**SAOUHSC_02979 N-acetylmuramoyl-L-alanine amidase domain-containing protein SAOUHSC_02979, Staphylococcus aureus [Q2G222]**

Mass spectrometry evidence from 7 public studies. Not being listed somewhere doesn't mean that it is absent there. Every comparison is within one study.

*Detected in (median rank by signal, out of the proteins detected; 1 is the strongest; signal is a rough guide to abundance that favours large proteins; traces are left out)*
cultured cells | rank 710 of 1600 (5 studies, 560 to 940)

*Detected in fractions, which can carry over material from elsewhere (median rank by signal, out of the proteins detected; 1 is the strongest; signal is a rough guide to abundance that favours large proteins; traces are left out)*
cultured cells, cell surface | rank 85 of 750 (1 study)

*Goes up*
Staphylococcus aureus NCTC8325 cultures in Mueller-Hinton broth | stationary phase vs exponential phase | 3.8-fold (n=4)
Staphylococcus aureus USA300 JE2 strains grown in Mueller-Hinton broth | monensin-resistant mutant 2 vs susceptible parent strain | 1.5-fold (n=2)
Staphylococcus aureus USA300 JE2 strains grown in Mueller-Hinton broth | monensin-resistant mutant 4 vs susceptible parent strain | 1.4-fold (n=2)

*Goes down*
Staphylococcus aureus NCTC 8325 cells grown in B medium | sorafenib-resistant isolate (1st) vs wild type | 2-fold (n=4)
Staphylococcus aureus NCTC 8325 cells grown in B medium | sorafenib-resistant isolate (2nd) vs wild type | 1.9-fold (n=4)
Staphylococcus aureus NCTC 8325 cells grown in B medium | sorafenib-resistant isolate (3rd) vs wild type | 1.6-fold (n=4)
ciprofloxacin-resistant Staphylococcus aureus (strain NCTC 8325 background) | A549 cell infection environment vs TSB medium | 5.6-fold (n=3)

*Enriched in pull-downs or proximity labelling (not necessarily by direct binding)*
activity-based probe pull-downs from Staphylococcus aureus cells | ABP2 probe (5 uM) vs DMSO | 2-fold (n=3)